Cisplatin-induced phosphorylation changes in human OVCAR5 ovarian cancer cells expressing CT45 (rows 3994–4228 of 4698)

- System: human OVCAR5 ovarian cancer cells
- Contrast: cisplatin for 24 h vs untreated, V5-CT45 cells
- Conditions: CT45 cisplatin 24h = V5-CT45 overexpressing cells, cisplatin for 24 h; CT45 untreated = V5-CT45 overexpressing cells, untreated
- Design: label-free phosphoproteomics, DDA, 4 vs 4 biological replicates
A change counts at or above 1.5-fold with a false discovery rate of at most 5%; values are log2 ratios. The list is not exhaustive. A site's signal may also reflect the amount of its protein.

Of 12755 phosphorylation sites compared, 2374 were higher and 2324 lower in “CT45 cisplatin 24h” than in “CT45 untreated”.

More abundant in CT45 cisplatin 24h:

| Gene | Residue | Accession | Description | Log2 fold change |
| --- | --- | --- | --- | --- |
| MKI67 | S308 | P46013 | Proliferation marker protein Ki-67 | +0.9 |
| PTPN13 | S911 | Q12923 | Tyrosine-protein phosphatase non-receptor type 13 | +0.9 |
| SLTM | S912 | Q9NWH9 | SAFB-like transcription modulator | +0.9 |
| RSF1 | S1375 | Q96T23 | Remodeling and spacing factor 1 | +0.9 |
| NFKB1 | S907 | P19838 | Nuclear factor NF-kappa-B p105 subunit | +0.9 |
| TJP2 | S1067 | Q9UDY2 | Tight junction protein 2 | +0.9 |
| NUP35 | T280 | Q8NFH5 | Nucleoporin NUP35 | +0.9 |
| MAVS | S152 | Q7Z434 | Mitochondrial antiviral-signaling protein | +0.9 |
| ELF1 | S163 | P32519 | ETS-related transcription factor Elf-1 | +0.9 |
| CASC3 | S148 | O15234 | Protein CASC3 | +0.9 |
| ICAM1 | T521 | P05362 | Intercellular adhesion molecule 1 | +0.9 |
| ZZEF1 | T1521 | O43149 | Zinc finger ZZ-type and EF-hand domain-containing protein 1 | +0.9 |
| CTNND1 | S346 | O60716 | Catenin delta-1 | +0.9 |
| PPP1R13L | S102 | Q8WUF5 | RelA-associated inhibitor | +0.9 |
| PABIR1 | S189 | Q96E09 | PPP2R1A-PPP2R2A-interacting phosphatase regulator 1 | +0.9 |
| ZDHHC5 | S684 | Q9C0B5 | Palmitoyltransferase ZDHHC5 | +0.9 |
| SCAF11 | S613 | Q99590 | Protein SCAF11 | +0.9 |
| ERCC6L | S1036 | Q2NKX8 | DNA excision repair protein ERCC-6-like | +0.9 |
| SSBP3 | S347 | Q9BWW4 | Single-stranded DNA-binding protein 3 | +0.9 |
| SF3B1 | T326 | O75533 | Splicing factor 3B subunit 1 | +0.9 |
| WASF2 | S296 | Q9Y6W5 | Actin-binding protein WASF2 | +0.9 |
| SRRM2 | S1581 | Q9UQ35 | Serine/arginine repetitive matrix protein 2 | +0.9 |
| NCOA7 | S211 | Q8NI08 | Nuclear receptor coactivator 7 | +0.9 |
| CPSF7 | T203 | Q8N684 | Cleavage and polyadenylation specificity factor subunit 7 | +0.9 |
| EDC3 | S131 | Q96F86 | Enhancer of mRNA-decapping protein 3 | +0.9 |
| PRKD3 | S44 | O94806 | Serine/threonine-protein kinase D3 | +0.9 |
| TCOF1 | S1230 | Q13428 | Treacle protein | +0.9 |
| MYH14 | S1969 | Q7Z406 | Myosin-14 | +0.9 |
| RIN1 | S333 | Q13671 | Ras and Rab interactor 1 | +0.9 |
| KIDINS220 | S1681 | Q9ULH0 | Kinase D-interacting substrate of 220 kDa | +0.9 |
| PTPN3 | S359 | P26045 | Tyrosine-protein phosphatase non-receptor type 3 | +0.9 |
| ARHGAP35 | S1006 | Q9NRY4 | Rho GTPase-activating protein 35 | +0.9 |
| ITGB4 | S1494 | P16144 | Integrin beta-4 | +0.9 |
| RICTOR | S1411 | Q6R327 | Rapamycin-insensitive companion of mTOR | +0.9 |
| MACF1 | S7496 | H3BQK9 | Microtubule-actin cross-linking factor 1, isoforms 1/2/3/4/5 | +0.9 |
| ACIN1 | S838 | Q9UKV3 | Apoptotic chromatin condensation inducer in the nucleus | +0.9 |
| ATRX | S890 | P46100 | Transcriptional regulator ATRX | +0.9 |
| PCDH1 | S984 | Q08174 | Protocadherin-1 | +0.9 |
| IWS1 | S400 | Q96ST2 | Protein IWS1 homolog | +0.9 |
| FAM117B | S414 | Q6P1L5 | Protein FAM117B | +0.9 |
| ERCC4 | S520 | Q92889 | DNA repair endonuclease XPF | +0.9 |
| PLEKHA7 | S867 and/or S871 | Q6IQ23 | Pleckstrin homology domain-containing family A member 7 | +0.9 |
| DLGAP5 | S774 | Q15398 | Disks large-associated protein 5 | +0.9 |
| HMBS | S15 | P08397 | Porphobilinogen deaminase | +0.9 |
| PRPF38B | S527 | Q5VTL8 | Pre-mRNA-splicing factor 38B | +0.9 |
| BCL6 | S330 | P41182 | B-cell lymphoma 6 protein | +0.9 |
| SMARCA5 | T113 | O60264 | SWI/SNF-related matrix-associated actin-dependent regulator of chromatin subfamily A member 5 | +0.9 |
| HOXA3 | S148 | O43365 | Homeobox protein Hox-A3 | +0.9 |
| TBC1D4 | S787 | O60343 | TBC1 domain family member 4 | +0.9 |
| ITSN2 | S884 | Q9NZM3 | Intersectin-2 | +0.9 |
| MIS18BP1 | S824 | Q6P0N0 | Mis18-binding protein 1 | +0.9 |
| PAPOLA | S529 | P51003 | Poly(A) polymerase alpha | +0.9 |
| USP37 | S650 and/or S652 | Q86T82 | Ubiquitin carboxyl-terminal hydrolase 37 | +0.9 |
| PPP2R5E | S33 | Q16537 | Serine/threonine-protein phosphatase 2A 56 kDa regulatory subunit epsilon isoform | +0.8 |
| SUB1 | S17 | P53999 | Activated RNA polymerase II transcriptional coactivator p15 | +0.8 |
| PHRF1 | S1359 | Q9P1Y6 | PHD and RING finger domain-containing protein 1 | +0.8 |
| KDM6A | S818 | O15550 | Lysine-specific demethylase 6A | +0.8 |
| CDCP1 | S797 | Q9H5V8 | CUB domain-containing protein 1 | +0.8 |
| MAP3K20 | S599 | Q9NYL2 | Mitogen-activated protein kinase kinase kinase 20 | +0.8 |
| ANLN | S517 and/or S518 | Q9NQW6 | Anillin | +0.8 |
| CRACD | T971 and/or S975 | Q6ZU35 | Capping protein-inhibiting regulator of actin dynamics | +0.8 |
| EPS8L2 | S463 | Q9H6S3 | Epidermal growth factor receptor kinase substrate 8-like protein 2 | +0.8 |
| NCOR1 | S2436 and/or S2438 | O75376 | Nuclear receptor corepressor 1 | +0.8 |
| ZNF511 | S185 | Q8NB15 | Zinc finger protein 511 | +0.8 |
| RIF1 | S1688 | Q5UIP0 | Telomere-associated protein RIF1 | +0.8 |
| MAPT | S713 | P10636 | Microtubule-associated protein tau | +0.8 |
| BOD1L1 | S482 | Q8NFC6 | Biorientation of chromosomes in cell division protein 1-like 1 | +0.8 |
| CLIP1 | S200 | P30622 | CAP-Gly domain-containing linker protein 1 | +0.8 |
| PCYT1A | S315 | P49585 | Choline-phosphate cytidylyltransferase A | +0.8 |
| DOT1L | S826 | Q8TEK3 | Histone-lysine N-methyltransferase, H3 lysine-79 specific | +0.8 |
| BCL9L | S975 | Q86UU0 | B-cell CLL/lymphoma 9-like protein | +0.8 |
| SMCR8 | S498 | Q8TEV9 | Guanine nucleotide exchange protein SMCR8 | +0.8 |
| ZNF687 | S271 | Q8N1G0 | Zinc finger protein 687 | +0.8 |
| BCL9 | T155 | O00512 | B-cell CLL/lymphoma 9 protein | +0.8 |
| PHLDB1 | S518 | Q86UU1 | Pleckstrin homology-like domain family B member 1 | +0.8 |
| RASL11B | S224 | Q9BPW5 | Ras-like protein family member 11B | +0.8 |
| NUP214 | S1985 and/or S2002 | P35658 | Nuclear pore complex protein Nup214 | +0.8 |
| WASF2 | S308 | Q9Y6W5 | Actin-binding protein WASF2 | +0.8 |
| TBC1D4 | S600 | O60343 | TBC1 domain family member 4 | +0.8 |
| CAP1 | S310 | Q01518 | Adenylyl cyclase-associated protein 1 | +0.8 |
| TICRR | S841 | Q7Z2Z1 | Treslin | +0.8 |
| FOXK1 | S295 | P85037 | Forkhead box protein K1 | +0.8 |
| VPS35 | S7 | Q96QK1 | Vacuolar protein sorting-associated protein 35 | +0.8 |
| PHLDB1 | S520 | Q86UU1 | Pleckstrin homology-like domain family B member 1 | +0.8 |
| MYO9B | S1114 | Q13459 | Unconventional myosin-IXb | +0.8 |
| MIA3 | S1906 | Q5JRA6 | Transport and Golgi organization protein 1 homolog | +0.8 |
| BUD13 | S235 | Q9BRD0 | BUD13 homolog | +0.8 |
| ARAF | S257 | P10398 | Serine/threonine-protein kinase A-Raf | +0.8 |
| LMNB1 | S391 | P20700 | Lamin-B1 | +0.8 |
| CHD4 | S515 | Q14839 | Chromodomain-helicase-DNA-binding protein 4 | +0.8 |
| ZC3H4 | S1275 | Q9UPT8 | Zinc finger CCCH domain-containing protein 4 | +0.8 |
| SMG9 | S32 | Q9H0W8 | Nonsense-mediated mRNA decay factor SMG9 | +0.8 |
| FTH1 | S183 | P02794 | Ferritin heavy chain | +0.8 |
| CTNND1 | S268 | O60716 | Catenin delta-1 | +0.8 |
| MIS18BP1 | T821 | Q6P0N0 | Mis18-binding protein 1 | +0.8 |
| SUN2 | S12 | Q9UH99 | SUN domain-containing protein 2 | +0.8 |
| NAB2 | S159 | Q15742 | NGFI-A-binding protein 2 | +0.8 |
| ESF1 | S179 | Q9H501 | ESF1 homolog | +0.8 |
| CD22 | S717 | P20273 | B-cell receptor CD22 | +0.8 |
| KLC2 | S179 | Q9H0B6 | Kinesin light chain 2 | +0.8 |
| CLUH | S664 | O75153 | Clustered mitochondria protein homolog | +0.8 |
| SPECC1L | S868 and/or S870 | Q69YQ0 | Cytospin-A | +0.8 |
| EPS15 | S470 | P42566 | Epidermal growth factor receptor substrate 15 | +0.8 |
| PLEKHG2 | T1257 | Q9H7P9 | Pleckstrin homology domain-containing family G member 2 | +0.8 |
| IRS2 | S391 | Q9Y4H2 | Insulin receptor substrate 2 | +0.8 |
| C17orf75 | S18 | Q9HAS0 | Protein Njmu-R1 | +0.8 |
| CDK13/CDK12 | S358 | Q14004 | Cyclin-dependent kinase 13 | +0.8 |
| FRK | S37 | P42685 | Tyrosine-protein kinase FRK | +0.8 |
| MAP4 | S94 | P27816 | Microtubule-associated protein | +0.8 |
| CIT | S1940 | O14578 | Citron Rho-interacting kinase | +0.8 |
| GRB7 | T23 | Q14451 | Growth factor receptor-bound protein 7 | +0.8 |
| OSBP | S382 | P22059 | Oxysterol-binding protein 1 | +0.8 |
| PKN1 | S533 and/or S537 | Q16512 | Serine/threonine-protein kinase N1 | +0.8 |
| ARHGEF18 | S921 | Q6ZSZ5 | Rho guanine nucleotide exchange factor 18 | +0.8 |
| ITPRID2 | T1132 | P28290 | Protein ITPRID2 | +0.8 |
| FRMD8 | S21 | Q9BZ67 | FERM domain-containing protein 8 | +0.8 |
| STK3 | S316 | Q13188 | Serine/threonine-protein kinase 3 | +0.8 |
| BLTP1 | T2605 | Q2LD37 | Bridge-like lipid transfer protein family member 1 | +0.8 |

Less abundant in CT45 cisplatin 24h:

| Gene | Residue | Accession | Protein | Log2 fold change |
| --- | --- | --- | --- | --- |
| ATRX | S703 | P46100 | Transcriptional regulator ATRX | -0.9 |
| CRYBG3 | S395 | Q68DQ2 | Very large A-kinase anchor protein | -0.9 |
| CUX1 | S1069 | P39880 | Homeobox protein cut-like 1 | -0.9 |
| PPFIBP2 | S329 | Q8ND30 | Liprin-beta-2 | -0.9 |
| RANGAP1 | S442 | P46060 | Ran GTPase-activating protein 1 | -0.9 |
| ARPP19 | S10 | P56211 | cAMP-regulated phosphoprotein 19 | -0.9 |
| NUP155 | S992 | O75694 | Nuclear pore complex protein Nup155 | -0.9 |
| AIFM1 | S268 | O95831 | Apoptosis-inducing factor 1, mitochondrial | -0.9 |
| DENND4A | S1225 | Q7Z401 | C-myc promoter-binding protein | -0.9 |
| TLN1 | S2040 | Q9Y490 | Talin-1 | -0.9 |
| PALM2AKAP2 | S862 | Q9Y2D5 | PALM2-AKAP2 fusion protein | -0.9 |
| EIF3G | S42 | O75821 | Eukaryotic translation initiation factor 3 subunit G | -0.9 |
| BCLAF1 | S658 | Q9NYF8 | Bcl-2-associated transcription factor 1 | -0.8 |
| TP53BP1 | S265 | Q12888 | TP53-binding protein 1 | -0.8 |
| NEK4 | S461 | P51957 | Serine/threonine-protein kinase Nek4 | -0.8 |
| SLC35C2 | S335 | Q9NQQ7 | Solute carrier family 35 member C2 | -0.8 |
| CARHSP1 | S2 | Q9Y2V2 | Calcium-regulated heat-stable protein 1 | -0.8 |
| RSF1 | S473 | Q96T23 | Remodeling and spacing factor 1 | -0.8 |
| SMARCA4 | S1452 | P51532 | SWI/SNF-related matrix-associated actin-dependent regulator of chromatin subfamily A member 4 | -0.8 |
| KIF13B | S1379 | Q9NQT8 | Kinesin-like protein KIF13B | -0.8 |
| SENP6 | S221 | Q9GZR1 | Sentrin-specific protease 6 | -0.8 |
| ZNF655 | S12 | Q8N720 | Zinc finger protein 655 | -0.8 |
| HIGD1A | S8 | Q9Y241 | HIG1 domain family member 1A, mitochondrial | -0.8 |
| EDC4 | S708 | Q6P2E9 | Enhancer of mRNA-decapping protein 4 | -0.8 |
| SNTB1 | S389 | Q13884 | Beta-1-syntrophin | -0.8 |
| KRCC1 | S183 | Q9NPI7 | Lysine-rich coiled-coil protein 1 | -0.8 |
| WDHD1 | S383 | O75717 | WD repeat and HMG-box DNA-binding protein 1 | -0.8 |
| ZC3H18 | S534 | Q86VM9 | Zinc finger CCCH domain-containing protein 18 | -0.8 |
| HSPB1 | S82 | P04792 | Heat shock protein beta-1 | -0.8 |
| APIP | S87 | Q96GX9 | Methylthioribulose-1-phosphate dehydratase | -0.8 |
| TOMM20 | S135 | Q15388 | Mitochondrial import receptor subunit TOM20 homolog | -0.8 |
| EXO1 | S746 | Q9UQ84 | Exonuclease 1 | -0.8 |
| PCNP | S147 | Q8WW12 | PEST proteolytic signal-containing nuclear protein | -0.8 |
| YEATS2 | S447 | Q9ULM3 | YEATS domain-containing protein 2 | -0.8 |
| ZNF462 | S2172 | Q96JM2 | Zinc finger protein 462 | -0.8 |
| DDX24 | S295 | Q9GZR7 | ATP-dependent RNA helicase DDX24 | -0.8 |
| HTATSF1 | S702 | O43719 | 17S U2 SnRNP complex component HTATSF1 | -0.8 |
| PMS2/PMS2CL | S403 | P54278 | Mismatch repair endonuclease PMS2 | -0.8 |
| DARS1 | S249 | P14868 | Aspartate--tRNA ligase, cytoplasmic | -0.8 |
| PRR14 | S277 | Q9BWN1 | Proline-rich protein 14 | -0.8 |
| EEF1B2 | S8 | P24534 | Elongation factor 1-beta | -0.8 |
| BRAP | S117 | Q7Z569 | BRCA1-associated protein | -0.8 |
| CDK12 | S644 | Q9NYV4 | Cyclin-dependent kinase 12 | -0.8 |
| CLASP2 | T594 | O75122 | CLIP-associating protein 2 | -0.8 |
| PAN2 | S1189 | Q504Q3 | PAN2-PAN3 deadenylation complex catalytic subunit PAN2 | -0.8 |
| CAMSAP2 | S599 | Q08AD1 | Calmodulin-regulated spectrin-associated protein 2 | -0.8 |
| DDX21 | S89 | Q9NR30 | Nucleolar RNA helicase 2 | -0.8 |
| ZNF318 | S2101 | Q5VUA4 | Zinc finger protein 318 | -0.8 |
| AHNAK | S3411 | Q09666 | Neuroblast differentiation-associated protein AHNAK | -0.8 |
| TMCO1 | S111 | Q9UM00 | Calcium load-activated calcium channel | -0.8 |
| ANLN | S658 | Q9NQW6 | Anillin | -0.8 |
| WDR75 | S796 | Q8IWA0 | WD repeat-containing protein 75 | -0.8 |
| JMJD1C | S943 | Q15652 | Probable JmjC domain-containing histone demethylation protein 2C | -0.8 |
| PPP4R2 | S226 | Q9NY27 | Serine/threonine-protein phosphatase 4 regulatory subunit 2 | -0.8 |
| EPS8L2 | S570 | Q9H6S3 | Epidermal growth factor receptor kinase substrate 8-like protein 2 | -0.8 |
| ZCCHC17 | S114 | Q9NP64 | Zinc finger CCHC domain-containing protein 17 | -0.8 |
| PRR36 | S208 | Q9H6K5 | Proline-rich protein 36 | -0.8 |
| LRBA | S1100 | P50851 | Lipopolysaccharide-responsive and beige-like anchor protein | -0.8 |
| TRIP12 | S312 | Q14669 | E3 ubiquitin-protein ligase TRIP12 | -0.8 |
| ZC3HAV1 | S284 | Q7Z2W4 | Zinc finger CCCH-type antiviral protein 1 | -0.8 |
| R3HDM1 | S138 | Q15032 | R3H domain-containing protein 1 | -0.8 |
| MAVS | S222 | Q7Z434 | Mitochondrial antiviral-signaling protein | -0.8 |
| CCM2 | S384 | Q9BSQ5 | Cerebral cavernous malformations 2 protein | -0.8 |
| ASXL1 | S501 | Q8IXJ9 | Polycomb group protein ASXL1 | -0.8 |
| WRNIP1 | S65 | Q96S55 | ATPase WRNIP1 | -0.8 |
| MKI67 | S1679 | P46013 | Proliferation marker protein Ki-67 | -0.8 |
| SNTB2 | S95 | Q13425 | Beta-2-syntrophin | -0.8 |
| BRAP | S97 | Q7Z569 | BRCA1-associated protein | -0.8 |
| TOPORS | S98 | Q9NS56 | E3 ubiquitin-protein ligase Topors | -0.8 |
| PPP1R10 | T256 | Q96QC0 | Serine/threonine-protein phosphatase 1 regulatory subunit 10 | -0.8 |
| ANXA1 | S34 | P04083 | Annexin A1 | -0.8 |
| GORASP2 | S451 | Q9H8Y8 | Golgi reassembly-stacking protein 2 | -0.8 |
| ATG2B | S1743 | Q96BY7 | Autophagy-related protein 2 homolog B | -0.8 |
| MCMBP | S154 | Q9BTE3 | Mini-chromosome maintenance complex-binding protein | -0.8 |
| ULK1 | S638 | O75385 | Serine/threonine-protein kinase ULK1 | -0.8 |
| LARP1 | S627 | Q6PKG0 | La-related protein 1 | -0.8 |
| TPD52L1 | S174 | Q16890 | Tumor protein D53 | -0.8 |
| HDLBP | S944 | Q00341 | Vigilin | -0.8 |
| SLC3A2 | S103 | P08195 | Amino acid transporter heavy chain SLC3A2 | -0.8 |
| CDR2L | S318 | Q86X02 | Cerebellar degeneration-related protein 2-like | -0.8 |
| FKBP15 | S346 | Q5T1M5 | FK506-binding protein 15 | -0.8 |
| NPM1 | S243 | P06748 | Nucleophosmin | -0.8 |
| ARHGEF18 | S1312 | Q6ZSZ5 | Rho guanine nucleotide exchange factor 18 | -0.8 |
| RSF1 | S604 | Q96T23 | Remodeling and spacing factor 1 | -0.8 |
| ZNF768 | S132 | Q9H5H4 | Zinc finger protein 768 | -0.8 |
| TP53BP2 | S480 | Q13625 | Apoptosis-stimulating of p53 protein 2 | -0.8 |
| TRIM24 | S811 | O15164 | Transcription intermediary factor 1-alpha | -0.8 |
| SYNE4 | S331 | Q8N205 | Nesprin-4 | -0.8 |
| HCFC1 | S1507 | P51610 | Host cell factor 1 | -0.8 |
| CDK7 | S164 | P50613 | Cyclin-dependent kinase 7 | -0.8 |
| RBM4 | S86 | Q9BWF3 | RNA-binding protein 4 | -0.8 |
| CCM2 | S292 | Q9BSQ5 | Cerebral cavernous malformations 2 protein | -0.8 |
| ARHGEF2 | S932 | Q92974 | Rho guanine nucleotide exchange factor 2 | -0.8 |
| MTMR6 | S561 | Q9Y217 | Phosphatidylinositol-3,5-bisphosphate 3-phosphatase MTMR6 | -0.8 |
| STRN3 | S229 | Q13033 | Striatin-3 | -0.8 |
| THRAP3 | S253 | Q9Y2W1 | Thyroid hormone receptor-associated protein 3 | -0.8 |
| ATG16L1 | S287 | Q676U5 | Autophagy-related protein 16-1 | -0.8 |
| GGT7 | S72 | Q9UJ14 | Glutathione hydrolase 7 | -0.8 |
| STIM2 | S661 | Q9P246 | Stromal interaction molecule 2 | -0.8 |
| ARHGEF17 | S463 | Q96PE2 | Rho guanine nucleotide exchange factor 17 | -0.8 |
| CDC42EP1 | S113 | Q00587 | Cdc42 effector protein 1 | -0.8 |
| AKAP12 | S598 | Q02952 | A-kinase anchor protein 12 | -0.8 |
| ACIN1 | S1004 | Q9UKV3 | Apoptotic chromatin condensation inducer in the nucleus | -0.8 |
| WASHC2C | S728 | Q9Y4E1 | WASH complex subunit 2C | -0.8 |
| SCAF4 | S154 | O95104 | SR-related and CTD-associated factor 4 | -0.8 |
| TTC7A | S51 | Q9ULT0 | Tetratricopeptide repeat protein 7A | -0.8 |
| NUP88 | S517 | Q99567 | Nuclear pore complex protein Nup88 | -0.8 |
| SH2D5 | S415 | Q6ZV89 | SH2 domain-containing protein 5 | -0.8 |
| KIF1B | S1454 | O60333 | Kinesin-like protein KIF1B | -0.8 |
| HEATR6 | S643 | Q6AI08 | HEAT repeat-containing protein 6 | -0.8 |
| EHBP1 | S1035 | Q8NDI1 | EH domain-binding protein 1 | -0.8 |
| VDAC1 | S104 | P21796 | Non-selective voltage-gated ion channel VDAC1 | -0.8 |
| ASAP1 | S1041 | Q9ULH1 | Arf-GAP with SH3 domain, ANK repeat and PH domain-containing protein 1 | -0.8 |
| PPP2R5E | T7 | Q16537 | Serine/threonine-protein phosphatase 2A 56 kDa regulatory subunit epsilon isoform | -0.8 |
| OSBPL1A | S499 | Q9BXW6 | Oxysterol-binding protein-related protein 1 | -0.8 |
| LMO7 | S1493 | Q8WWI1 | LIM domain only protein 7 | -0.8 |
| HCLS1 | S275 | P14317 | Hematopoietic lineage cell-specific protein | -0.8 |